# Mus musculus Tyrosine-protein phosphatase non-receptor type 4 (Ptpn4)

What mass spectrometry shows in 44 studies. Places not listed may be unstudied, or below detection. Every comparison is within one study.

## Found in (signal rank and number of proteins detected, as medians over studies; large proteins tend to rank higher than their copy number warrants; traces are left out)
- quadriceps muscle — no. 500 of 4000 (1 study)
- thalamus — no. 3000 of 8800 (1 study)
- Purkinje cells — no. 1700 of 2600 (1 study)
- hippocampus — no. 2800 of 5800 (4 studies, 2600 to 3900)
- cerebellum — no. 3000 of 6300 (2 studies, 2300 to 3800)
- retina — no. 3300 of 7300 (1 study)
- hepatoma cells — no. 3800 of 8600 (1 study)
- primary neurons — no. 4000 of 9200 (1 study)
- brain — no. 3900 of 7500 (8 studies, middle half 3400 to 4400)
- brown adipose tissue — no. 3400 of 5300 (4 studies, 1600 to 5000)
- prefrontal cortex — no. 3400 of 5500 (2 studies, 3000 to 3800)
- cerebral cortex — no. 4000 of 7500 (2 studies, 4000 to 4100)
- hippocampal neurons — no. 4700 of 8000 (1 study)
- striatum — no. 4700 of 7800 (3 studies, 2200 to 4900)
- cortical neurons — no. 4400 of 7000 (2 studies, 3700 to 5200)
- cortex — no. 4400 of 6700 (1 study)
- MIN6 cells — no. 5200 of 8300 (1 study)
- kidney — no. 5800 of 11000 (1 study)
- IMG microglial cells — no. 5300 of 8300 (1 study)
- lung — no. 6500 of 9700 (1 study)

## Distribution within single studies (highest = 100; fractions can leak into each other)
- brain 100, liver 55, kidney 54

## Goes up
- brain of C57BL/6J mice; 4 weeks vs 1 week of age: 2.3-fold (n=9)
- mouse CD8 T cells activated and expanded in culture for 8 days; Dot1l knockout vs wild type: 2.4-fold (n=4)
- liver of male C57BL/6 mice; CCl4 vs olive oil control: 1.4-fold (n=3)
- cultured primary mouse mast cells; IL-4 vs untreated: 1.8-fold (n=4)
- cultured primary mouse mast cells; IgE and IL-4 vs untreated: 2.6-fold (n=4)
- subcutaneous white adipose tissue of male C57BL/6J mice; cold (5 °C) vs thermoneutral (30 °C), 3 weeks: 1.6-fold (n=5)

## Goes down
- mitochondria isolated from immortalized mouse brown adipocytes differentiated in culture; Mtch2 siRNA knockdown vs control siRNA: 1.5-fold (n=4)
- interscapular brown adipose tissue of mice; high-fat diet vs normal chow diet: 1.4-fold (n=4)
- brown adipose tissue of mice; Emc3 knockout vs floxed control: 1.8-fold (n=3)

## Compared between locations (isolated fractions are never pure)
- Mus musculus; cerebellum vs frontal cortex: 1.5-fold higher (n=8)
- Mus musculus; kidney vs brain: 1.9-fold lower (n=2)
- Mus musculus; liver vs brain: 1.8-fold lower (n=2)

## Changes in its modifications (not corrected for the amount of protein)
- S358 phosphorylation (Q9WU22): hippocampus of adult male C57BL/6N mice; pilocarpine-induced status epilepticus vs mock treatment, both 4 h after, diazepam given to both: 1.4-fold lower (n=4)
- S403 phosphorylation (Q9WU22): 3T3-L1 adipocytes differentiated in culture from fibroblasts; insulin stimulation vs no insulin, both untreated: 2.9-fold higher (n=4)
- S403 phosphorylation (Q9WU22): mouse 3T3-L1 adipocytes differentiated in culture; insulin (100 nM, 10 min) vs no insulin, in control cells: 3.9-fold higher (n=6)
- S403 phosphorylation (Q9WU22): mouse 3T3-L1 adipocytes differentiated in culture; insulin (100 nM, 10 min) vs no insulin, in MPQ-treated cells: 4.5-fold higher (n=4)
- S403 phosphorylation (Q9WU22): mouse 3T3-L1 adipocytes differentiated in culture; insulin (100 nM, 10 min) vs no insulin, in antimycin A-treated cells: 1.7-fold higher (n=4)
- S403 phosphorylation (Q9WU22): mouse 3T3-L1 adipocytes differentiated in culture; chronic insulin vs untreated, both insulin-stimulated: 6.5-fold lower (n=4); this study has 2 more such comparisons